# Bos taurus PDLIM1 – PDZ and LIM domain protein 1

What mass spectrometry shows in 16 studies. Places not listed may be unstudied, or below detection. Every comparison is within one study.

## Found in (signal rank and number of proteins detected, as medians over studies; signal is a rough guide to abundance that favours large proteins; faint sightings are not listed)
- granulosa cells: #85 of 4100 (1 study)
- endometrial epithelial cells: #160 of 1700 (1 study)
- rumen epithelium: #370 of 3000 (1 study)
- skeletal muscle: #270 of 940 (1 study)
- blastocyst: #480 of 2200 (2 studies, 430 to 520)
- corpus luteum: #480 of 1700 (1 study)
- cumulus cells: #700 of 2100 (1 study)
- liver: #470 of 720 (1 study)
- testis: #1500 of 4400 (1 study)
- anterior pituitary: #1600 of 3800 (1 study)
- kidney: #2000 of 5200 (1 study)
- submandibular gland: #1800 of 3100 (1 study)

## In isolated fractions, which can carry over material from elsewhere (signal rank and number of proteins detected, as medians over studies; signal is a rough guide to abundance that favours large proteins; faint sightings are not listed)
- heart, mitochondria: #720 of 3500 (1 study)

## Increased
- blastocyst vs 8-12 cell stage — pools of 4 in vivo-developed embryos from Holstein donor cows — 13x (n=4)

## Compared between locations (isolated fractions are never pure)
- endometrium vs oviduct — Bos taurus decellularized extracellular matrix — 1.7x lower (n=10)